# PMD2 (Peroxisomal and mitochondrial division factor 2), Arabidopsis thaliana

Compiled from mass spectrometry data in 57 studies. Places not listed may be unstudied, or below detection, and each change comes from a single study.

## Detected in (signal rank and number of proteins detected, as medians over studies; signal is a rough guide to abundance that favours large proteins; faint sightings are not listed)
* leaf trichomes [#290 of 940 (1 study)]
* cell suspension culture [#680 of 4800 (1 study)]
* mature pollen [#680 of 3700 (1 study)]
* embryo [#500 of 1900 (1 study)]
* cultured cells [#1100 of 3500 (3 studies, 350 to 1100)]
* leaf epidermis (Arabidopsis thaliana with Fusarium graminearum) [#1100 of 3600 (1 study)]
* seedling [#1200 of 4200 (16 studies, middle half 920 to 1800)]
* leaf epidermis [#1300 of 3700 (1 study)]
* leaf [#1100 of 2800 (11 studies, middle half 970 to 1500)]
* whole plant [#1700 of 4600 (5 studies, 680 to 2100)]
* shoot [#1900 of 5200 (4 studies, 1500 to 4200)]
* dry seed [#1400 of 2800 (1 study)]
* rosette [#1800 of 4600 (2 studies, 1800 to 1900)]
* seed [#2500 of 7800 (1 study)]
* root [#2200 of 5700 (6 studies, 1600 to 4200)]

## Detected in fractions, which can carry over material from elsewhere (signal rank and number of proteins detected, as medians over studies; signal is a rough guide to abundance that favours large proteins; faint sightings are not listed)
* root, plasma membrane [#390 of 4800 (1 study)]
* seed, polysomes [#580 of 5300 (1 study)]
* leaf, membranes [#420 of 2600 (1 study)]
* chloroplasts [#540 of 3700 (1 study)]
* leaf, thylakoid membranes [#530 of 2000 (1 study)]

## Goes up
* leaves of 28-day-old Arabidopsis thaliana plants; pNHP1 line vs wild type: 3.5× (n=3)
* leaves of 28-day-old Arabidopsis thaliana plants; pNHP2 line vs wild type: 3.3× (n=3)
* seeds of Arabidopsis thaliana accession Cvi-0; imbibed (48 h) vs after-ripened seeds, monosomal fraction: 2.4× (n=3)

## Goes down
* Arabidopsis thaliana plants; carbon starvation vs control with carbon, in atg5 knockout: 2.7× (n=4)
* Arabidopsis thaliana plants; carbon starvation vs control with carbon, in atg8 nine-gene mutant: 1.8× (n=4)
* Arabidopsis thaliana plants; nitrogen starvation vs control with nitrogen, in atg8 nine-gene mutant: 1.5× (n=4)

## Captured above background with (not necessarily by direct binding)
* mitochondria from flower buds of Arabidopsis thaliana expressing the IMTACT construct; IMTACT affinity-purified vs crude mitochondrial fraction, flower buds: 2.6× (n=4)
* GFP-trap pull-downs from rosette leaves of Arabidopsis thaliana 6 h after Pf0-1 avrRps4 infiltration; YFP-PAD4 pull-down vs YFP alone: 6.9× (n=4)
* GFP-trap pull-downs from rosette leaves of Arabidopsis thaliana 6 h after Pf0-1 avrRps4 infiltration; SAG101-YFP pull-down vs YFP alone: 3.9× (n=4)

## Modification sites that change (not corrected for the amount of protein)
* K37 ubiquitination (K-ε-GG) (Q9SHJ6): 10-day-old Arabidopsis thaliana seedlings; dexamethasone (10 µM, 6 h, VND7 induction) vs mock, in VND7-VP16-GR line: 2.1× lower (n=4)